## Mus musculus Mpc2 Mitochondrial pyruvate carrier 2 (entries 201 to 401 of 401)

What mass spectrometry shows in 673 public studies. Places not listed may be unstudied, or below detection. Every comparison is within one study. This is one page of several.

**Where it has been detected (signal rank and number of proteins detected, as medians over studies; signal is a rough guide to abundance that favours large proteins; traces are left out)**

blood progenitor cells [no. 3500 of 8300 (1 study)]
tendon [no. 2300 of 3600 (1 study)]
Th17 cells [no. 2200 of 3100 (1 study)]
activated splenocytes [no. 2800 of 5000 (1 study)]
hepatoma cells [no. 3600 of 8600 (1 study)]
sublingual gland [no. 2500 of 3900 (1 study)]
Paneth cells [no. 2700 of 4600 (1 study)]
pelvis [no. 3100 of 6100 (1 study)]
nucleus pulposus [no. 2600 of 4300 (1 study)]
Paneth cells (Mus musculus with Salmonella enterica) [no. 2800 of 4600 (1 study)]
ovary [no. 3500 of 6900 (2 studies, 3200 to 3800)]
glomerular endothelial cells [no. 2700 of 4000 (1 study)]
LM3 cells [no. 3200 of 5800 (1 study)]
pancreatic cancer organoids [no. 3000 of 5100 (1 study)]
sciatic nerve [no. 3500 of 6700 (4 studies, 1800 to 4900)]
skin fibroblasts [no. 3200 of 5400 (1 study)]
bone marrow pro/pre-B cells [no. 2800 of 4200 (1 study)]
forearm bone [no. 3500 of 6400 (1 study)]
cytotoxic T cells [no. 3600 of 6800 (3 studies, 3200 to 4100)]
AML cells [no. 3400 of 5600 (1 study)]
pericytes [no. 3200 of 5000 (1 study)]
embryonic stem cells [no. 3700 of 6600 (6 studies, 1200 to 4400)]
forebrain [no. 4000 of 7600 (1 study)]
LLC cells [no. 3500 of 5500 (1 study)]
MutuDC cells [no. 3800 of 6400 (1 study)]
paw skin [no. 4100 of 6900 (2 studies, 3600 to 4700)]
Ba/F3 cells [no. 3800 of 5700 (1 study)]
spermatogonia [no. 4500 of 7300 (1 study)]
anterior presomitic mesoderm [no. 4700 of 7500 (1 study)]
pluripotent stem cells [no. 4700 of 7000 (1 study)]
somites [no. 5000 of 7500 (1 study)]
posterior presomitic mesoderm [no. 5000 of 7400 (1 study)]

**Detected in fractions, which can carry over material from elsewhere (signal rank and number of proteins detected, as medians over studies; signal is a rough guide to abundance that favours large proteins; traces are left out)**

brown adipocytes, mitochondria [no. 140 of 3200 (1 study)]
kidney tubular epithelial cells, mitochondria [no. 120 of 1400 (1 study)]
striatum, synaptosomes [no. 310 of 7800 (1 study)]
heart, mitochondria [no. 150 of 1300 (11 studies, middle half 100 to 270)]
brain and spinal cord, myelin [no. 300 of 4400 (1 study)]
brown adipose tissue, mitochondria [no. 150 of 1100 (7 studies, 70 to 220)]
heart, integral membranes [no. 150 of 1100 (1 study)]
heart, membranes [no. 280 of 3800 (2 studies, 160 to 400)]
hippocampus, autophagic vesicles [no. 200 of 1800 (1 study)]
kidney, integral membranes [no. 200 of 1700 (1 study)]
heart, decellularized extracellular matrix [no. 280 of 2600 (1 study)]
cortical neuron soma, soma [no. 440 of 5800 (1 study)]
striatum, synaptic membranes [no. 280 of 2400 (1 study)]
kidney, mitochondria [no. 240 of 1600 (1 study)]
skeletal muscle, mitochondria [no. 160 of 580 (3 studies, 55 to 210)]
liver, membranes [no. 410 of 3500 (1 study)]
liver, mitochondria [no. 330 of 2000 (7 studies, 240 to 600)]
cerebral cortex, synaptosomes [no. 590 of 6400 (2 studies, 370 to 810)]
cerebral cortex, synaptic membranes [no. 250 of 1100 (1 study)]
liver, cytoplasm [no. 620 of 6600 (1 study)]
cortical neuron neurites, neurites [no. 560 of 4500 (1 study)]
hippocampus, synaptosomes [no. 520 of 3900 (4 studies, 300 to 870)]
retina, membranes [no. 290 of 1100 (1 study)]
brain, mitochondria [no. 430 of 2400 (3 studies, 120 to 510)]
gastrocnemius muscle, soluble fraction [no. 590 of 4300 (1 study)]
skeletal muscle, insoluble fraction [no. 380 of 1800 (1 study)]
skeletal muscle, integral membranes [no. 300 of 1100 (1 study)]
brain, myelin [no. 390 of 1600 (1 study)]
primary hepatocytes, insoluble fraction [no. 470 of 2200 (1 study)]
synaptosomes [no. 500 of 2300 (2 studies, 460 to 550)]
inferior colliculus, synaptosome-enriched P2 fraction [no. 840 of 4700 (1 study)]
gonadal white adipocytes, culture medium [no. 1000 of 6900 (1 study)]
mesothelial cells, membranes [no. 970 of 6000 (1 study)]
lung, integral membranes [no. 620 of 2200 (1 study)]
tail tendon, soluble fraction [no. 700 of 2600 (1 study)]
GT1-7 cells, light organelle pellet [no. 820 of 3500 (1 study)]
brain, membranes [no. 920 of 4000 (2 studies, 540 to 1300)]
frontal cortex, synaptosomes [no. 870 of 3000 (1 study)]
brain, synaptoneurosomes [no. 1100 of 4300 (1 study)]
cerebral cortex, cytosol [no. 1600 of 8200 (1 study)]
C2C12 cells, nucleus [no. 1400 of 5800 (1 study)]
small intestinal epithelial cells, membranes [no. 1400 of 6400 (1 study)]
bone marrow, membranes [no. 1800 of 8900 (1 study)]
cerebral cortex, synaptoneurosomes [no. 1800 of 8600 (1 study)]
kidney, nuclear extract [no. 1900 of 7200 (1 study)]

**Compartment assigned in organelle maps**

mitochondrion [cortical neurons, primary neurons, kidney, liver, tibialis anterior muscle]

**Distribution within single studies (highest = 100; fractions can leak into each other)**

brown adipose tissue mitochondria 100, heart mitochondria 41, liver mitochondria 31, kidney mitochondria 21
right ventricle 100, left atrium 75, right atrium 63, left ventricle 47
podocytes 100, mesangial cells 53, glomerular endothelial cells 20
kidney 100, lung 11, spleen 1, thymus 1
blastocyst 100, 8-cell embryo 72, morula 68, 4-cell embryo 53, down to late 1-cell embryo 42
kidney 100, liver 57, brain 38
heart 100, brain 35, stomach 29, skeletal muscle 24, down to bone marrow 3
dorsal spinal cord 100, dorsal root ganglion 41, sciatic nerve 33, paw skin 16
fractions of neural stem cells: nucleus 100, whole 98, cytosol 47
fractions of 4T1 cells: motile vesicles 100, blebbisomes 94, 2800 g pellet 55, large extracellular vesicles 9, down to small extracellular vesicles 1

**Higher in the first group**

aorta segments of adult male Apoe-/- mice; angiotensin II infusion vs saline: 1.8x (n=48)
aorta segments of adult male Ldlr-/- mice; angiotensin II infusion vs saline: 3.7x (n=48)
primary B cells from mouse lymph nodes, activated in culture; LPS + IL-4 stimulation vs naive: 4.5x (n=3)
primary B cells from mouse lymph nodes; activated vs naive: 2.3x (n=3)
CD19+ B cells sorted from lymph nodes of adult C57BL/6 mice; LPS and IL-4 (24 h) vs naive: 1.7x (n=3)
B cells purified from lymph nodes of adult C57BL/6 mice; anti-CD40 + IL-4 (40 h) vs naive: 1.7x (n=3)
B cells purified from lymph nodes of adult C57BL/6 mice; anti-IgM (40 h) vs naive: 7.5x (n=3)
B cells purified from lymph nodes of adult C57BL/6 mice; anti-IgM + anti-CD40 (40 h) vs naive: 3x (n=3)
B cells purified from lymph nodes of adult C57BL/6 mice; anti-IgM + anti-CD40 + IL-4 (40 h) vs naive: 1.9x (n=3)
B cells purified from lymph nodes of adult C57BL/6 mice; anti-IgM + IL-4 (40 h) vs naive: 1.9x (n=3)
biceps femoris muscle of young mice; voluntary wheel running vs sedentary, female mice at ZT4: 1.5x (n=3)
blastocysts from C57BL/6J female x PWK/PhJ male mice, cultured in vitro from 8-cell embryos vs full-grown oocytes of C57BL/6J female mice; blastocyst vs full-grown oocyte: 2.6x (n=2)
membrane fraction of bone marrow cells from INR leukemic mice co-cultured with bone marrow endothelial cells; Compound 27 Elovl1 inhibitor (7 days) vs vehicle: 1.7x (n=3)
cortex and hippocampus of mouse brain; Lamp2a knockout vs wild type: 1.7x (n=3)
brain of C57BL/6J mice; 4 weeks vs 1 week of age: 1.7x (n=9)
C2C12 mouse myoblast cells; Zbed6 knockout vs wild type: 1.9x
primary CD4+ T cells from mice transduced with an empty vector; CD3/CD28 activation for 24 h vs non-stimulated, empty vector: 1.7x (n=4)
primary CD4+ T cells from mice transduced with an empty vector; CD3/CD28 activation for 48 h vs non-stimulated, empty vector: 2.3x (n=4)
46C mouse embryonic stem cells; 2i + LIF medium vs serum + LIF medium: 1.6x (n=2)
ultrapure mitochondria isolated from hearts of 17-week-old mice; Ssbp1 knockout vs control: 1.5x (n=5)
neutrophils differentiated from mouse Hoxb8 cells for 4 days vs mouse Hoxb8 cell-derived progenitors, before differentiation; day 4 neutrophils vs day 0 progenitors, control cells: 2.5x (n=3)
mini-gut organoids grown from mouse Lgr5+ intestinal stem cells in Matrigel; differentiated enterocyte-like state (Wnt inhibition with IWP-2) vs crypt-like state (Wnt stimulation with CHIR99021): 1.6x (n=3)
mini-gut organoids grown in Matrigel from mouse Lgr5+ intestinal stem cells; differentiated (Wnt inhibition, IWP-2) vs crypt-like (Wnt stimulation, CHIR99021): 1.6x (n=3)
kidney of C57BL/6J mice; 4 weeks vs 1 week of age: 4.2x (n=10)
whole lenses of postnatal day 1 C57BL/6J mice vs whole lenses of embryonic day 15.5 C57BL/6J mice; postnatal day 1 vs embryonic day 15.5, wild type: 1.4x (n=3)
Lin-negative leukemia stem cells sorted from spleens of leukemic mice; Slc6a6 (TauT) knockout vs wild type: 1.6x (n=5)
liver of male C57BL/6 mice; NPLC0393 vs no NPLC0393, both with CCl4: 1.5x (n=3)
liver tissue of adult male C57BL/6N mice on a chow diet; IMT vs vehicle, both on a chow diet: 1.9x (n=3)
liver tissue of adult male C57BL/6N mice on a high-fat diet; IMT vs vehicle, both on a high-fat diet: 2x (n=3)
ultrapure mitochondria isolated from liver of adult male C57BL/6N mice on a chow diet; IMT vs vehicle, both on a chow diet: 2.4x (n=3)
ultrapure mitochondria isolated from liver of adult male C57BL/6N mice on a high-fat diet; IMT vs vehicle, both on a high-fat diet: 2.5x (n=3)
oocyte-like cells (mini-oocytes) induced in culture from mouse embryonic stem cells vs fully grown oocytes collected from ovaries of mice; 4F mini-oocytes (day 21) vs in vivo fully grown oocytes: 5.2x (n=3)
oocyte-like cells (mini-oocytes) induced in culture from mouse embryonic stem cells vs fully grown oocytes collected from ovaries of mice; 8F mini-oocytes (day 21) vs in vivo fully grown oocytes: 4.7x (n=3)
oocytes isolated from mouse ovaries; postnatal day 15 vs day 10: 1.8x (n=6)
primary hepatocytes isolated from liver of adult male C57BL/6NTac mice and 2D-cultured vs liver of adult male C57BL/6NTac mice; 24 h 2D culture of primary hepatocytes vs whole liver: 22x (n=8)
sorted male germ cells from mouse testis; zygotene vs leptotene spermatocytes: 3.5x (n=3)
subcutaneous white adipose tissue of male C57BL/6J mice; cold (5 °C) vs thermoneutral (30 °C), 3 weeks: 5.5x (n=5)
white adipose tissue of mice; 5% protein vs 20% protein diet, both high-carbohydrate, wild type: 3.4x (n=4)

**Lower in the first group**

3T3-L1 adipocytes differentiated in culture; Lactobacillus reuteri lysate vs untreated, day 8 of differentiation: 2.1x (n=4)
splenic follicular B cells from mice, sorted and activated in culture with anti-IgM and IL-4 for 24 h; Myc knockout vs control: 1.7x (n=3)
decellularized extracellular matrix of colon from mice; DSS colitis day 10 vs healthy: 3x (n=5)
EpCAM+ colonic epithelial cells sorted from distal colon of C57BL/6 mice; wild-type C. rodentium-attached cells (6 dpi) vs uninfected: 1.5x (n=3)
EpCAM+ colonic epithelial cells sorted from distal colon of C57BL/6 mice; CRM12 C. rodentium-attached cells (6 dpi) vs uninfected: 1.4x (n=3)
in vitro activated cytotoxic T lymphocytes from mouse, maintained in IL-2; Usp30 knockout vs wild type, IL-2 maintained: 1.7x (n=4)
in vitro activated cytotoxic T lymphocytes from mouse, maintained in IL-2; Usp30 knockout vs wild type, both restimulated with anti-CD3 for 4.5 h: 1.7x (n=4)
mouse embryonic stem cells (E14TG2a) differentiated towards epiblast-like cells; 48 h of epiblast-like cell induction vs untreated: 4.2x (n=4)
mouse embryonic stem cells (E14TG2a) differentiated towards epiblast-like cells; 72 h of epiblast-like cell induction vs untreated: 7x (n=4)
mouse E14Tg2a embryonic stem cells; serum/LIF steady state vs 2iL ground state: 2.8x (n=3)
mouse E14Tg2a embryonic stem cells; 2iL to serum/LIF for 3 days vs 2iL: 2.4x (n=3)
mouse E14Tg2a embryonic stem cells; 2iL to serum/LIF for 7 days vs 2iL: 1.9x (n=3)
epiblast-like cells differentiated for 48 h from mouse J1 embryonic stem cells vs naive mouse J1 embryonic stem cells cultured in 2i/LIF; epiblast-like cells (48 h differentiation) vs naive embryonic stem cells, both wild type: 2.4x (n=3)
epididymal visceral white adipose tissue of mice; 8 weeks high-fat diet vs 8 weeks regular chow: 2.8x (n=5)
epididymal visceral white adipose tissue of mice; 4 weeks high-fat diet then 4 weeks chow vs 8 weeks regular chow: 3.1x (n=5)
gastrocnemius muscle of adult male mice; muscle-specific Taz knockout vs wild type, both on high-fat control diet: 1.6x (n=5)
gastrocnemius muscle of adult male mice; muscle-specific Taz knockout vs wild type, both on high-fat diet with fish oil: 1.6x (n=4)
mouse embryonic stem cell-derived gastruloids; 96 h vs 0 h: 1.9x (n=3)
medium conditioned for 24 h by gonadal white adipose tissue adipocytes from high-fat-diet-fed mice; medium from Atg7 knockout adipocytes vs medium from wild type adipocytes, both on high-fat diet: 1.9x (n=4)
hearts of 26-day-old Bud23 fl/fl mice; Bud23 knockout (Mck-Cre) vs Cre-negative littermate control: 1.9x (n=3)
heart mitochondria isolated from 17-week-old mice; Clpp knockout vs wild type: 2.1x (n=3)
heart tissue of mice; heterozygous Chchd10 mutant knock-in vs wild type: 2.2x (n=4)
heart tissue of mice; Barth syndrome model vs wild type, both given solvent: 2.8x (n=3)
hearts of mice; Rbm20-R636Q homozygous (DCM) vs wild type, both given PBS: 1.3x (n=4)
hippocampus of adult mice; type 2 diabetes (DMSO vehicle) vs healthy control: 1.8x (n=4)
hippocampus of 10-week-old male mice; CMTR1 conditional knockout (Emx1-Cre) vs wild type: 1.3x (n=4)
intestinal epithelial cells isolated from the colon of mice; wild-type Citrobacter rodentium infection vs uninfected: 1.3x (n=2)
kidney of adult mice; unilateral ureteral obstruction vs sham operation: 2.8x (n=5)
liver of C57BL/6N-background mice; Apc/Smad4 intestinal cancer cachexia vs wild-type littermates, females: 1.4x (n=2)
liver of BALB/c nude mice; SEKI melanoma xenograft cachexia vs tumour-free controls, females: 1.5x (n=2)
liver of male C57BL/6 mice; CCl4 vs olive oil control: 1.4x (n=3)
liver of LAP-tTA/tetO-MYC mice; MYC-driven hepatocellular carcinoma (MYC on) vs normal liver (MYC off): 1.7x (n=9)
liver of adult C57BL/6 mice; NRF1 knockout vs control: 2.1x (n=12)
livers of adult female mice after 24 h fasting; hepatocyte Tsc1 knockout with RagA GTP vs wild type: 1.5x (n=4)
liver of mice; advanced NASH (fibrotic) vs normal: 1.7x (n=8)
cytoplasmic fraction of livers from 3-month-old C57BL/6 mice; hepatocyte-specific Atg7 knockout vs control: 2.3x
cytoplasmic fraction of livers from 3-month-old C57BL/6 mice; hepatocyte Atg7 knockout with p62 S351A vs control: 2.1x
lung of adult C57BL/6J mice; bleomycin (21 days) vs PBS, in wild type: 1.3x (n=3)
mouse macrophages in culture; Neisseria OMVs (50 µg/mL, 24 h) vs PBS: 1.6x (n=3)
right ventricle of mice; Pkp2 conditional knockout vs control: 1.6x (n=5)
laser-microdissected type I fibers of soleus and tibialis anterior muscle from mice; homozygous R349P desmin knock-in vs wild type, type I fibers: 2.8x (n=3)
sperm from the cauda epididymis of 8-week-old male mice; Tmem232 knockout vs wild type: 2.3x (n=3)
sorted male germ cells from mouse testis; early diplotene vs late pachytene spermatocytes: 3x (n=3)
synaptic membrane fraction from striatum of mice; glutamatergic neuron-specific Fbxo7 knockout vs wild type: 1.6x (n=3)
superior mesenteric artery of 14-week-old mice; smooth muscle-specific LRP1 knockout vs wild type: 1.9x (n=4)
testis of 11-month-old male mice; human aromatase overexpression (AROM+) vs wild type: 2.3x (n=3)
testes of adult mice; Mov10l1 conditional knockout vs littermate control: 3.3x (n=5)

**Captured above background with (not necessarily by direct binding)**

streptavidin pull-downs of biotinylated proteins from isolated cortical blood vessels of adult mice with astrocyte-specific AAV expression; astrocyte TurboID endfoot pull-down vs tdTomato control pull-down, both PBS-injected: 3.2x (n=3)
streptavidin pull-downs of biotinylated proteins from isolated cortical blood vessels of adult mice with astrocyte-specific AAV expression; astrocyte TurboID endfoot pull-down vs tdTomato control pull-down, both LPS-injected: 5.3x (n=3)
APEX2 proximity-labelling streptavidin pull-downs from mouse C2C12 myoblasts; Twinkle-K320E-APEX2 vs empty vector: quantified only in K320E-APEX2 (n=3)
anti-Caveolin3 pull-downs from mouse cardiomyocyte cell culture vs anti-IgG pull-downs from mouse cardiomyocyte cell culture; Caveolin3 pull-down vs IgG control: 2.9x (n=6)
anti-FLAG pull-downs from hippocampus of P150 mice; PSD95-FLAG pull-down vs no-FLAG control: quantified only in P150 hippocampus WT (n=3)
streptavidin pull-downs of mitochondrial proximity-labeled proteins from dissociated kidney cells of healthy C57BL/6 mice; photocatalyst CAT-S labeling vs no-catalyst control: 2.9x (n=3)
benzonase-treated chromatin immunoprecipitates from formaldehyde-crosslinked liver of C57BL/6N mice; PROX1 pull-down vs IgG control, with benzonase: 2.8x (n=4)

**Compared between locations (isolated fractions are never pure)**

extracellular vesicles from mouse 4T1 breast cancer cells; MoVes vs small EVs: 160x higher (n=3)
extracellular vesicles from mouse 4T1 breast cancer cells; MoVes vs large EVs: 9.2x higher (n=3)
Mus musculus; brain capillary fraction vs whole brain lysate: 1.7x lower (n=4)
Mus musculus; isolated brain endothelial cells vs full brain tissue: 1.9x lower (n=4)
Mus musculus; distal vs proximal colon epithelium: 1.6x higher (n=4)
Mus musculus; dorsal spinal cord vs dorsal root ganglia: 2.4x higher (n=6)
Mus musculus mitochondria; heart vs brown adipose tissue: 1.9x lower (n=5)
laser-capture microdissected regions of mouse small intestine; crypt region (Paneth cell-enriched) vs smooth muscle: 4x lower (n=3)
Mus musculus; kidney vs brain: 2.6x higher (n=2)
Mus musculus; abscess vs cortex, 4 days post infection: quantified only in Cortex 4 dpi (n=3)
heart tissue of mice; left atrium vs left ventricle: 1.6x higher (n=3)
Mus musculus; liver vs brain: 1.7x higher (n=2)
Mus musculus; liver vs brain: 1.5x higher (n=2)
Mus musculus; lung vs kidney: 9x lower (n=3)
Mus musculus membranes; lung vs liver: 4x lower (n=3)
Mus musculus nuclear extract; lung vs liver, ZT7: 12x lower (n=3)
Mus musculus nuclear extract; lung vs liver, ZT10: 6.8x lower (n=3)
Mus musculus; mesangial cells vs endothelial cells: 2.5x higher (n=5)
mouse neural stem cells; nucleus vs cytosol: 2.1x higher (n=4)
Mus musculus; podocytes vs endothelial cells: 4x higher (n=5)
Mus musculus; thymus vs spleen: 1.8x lower (n=3)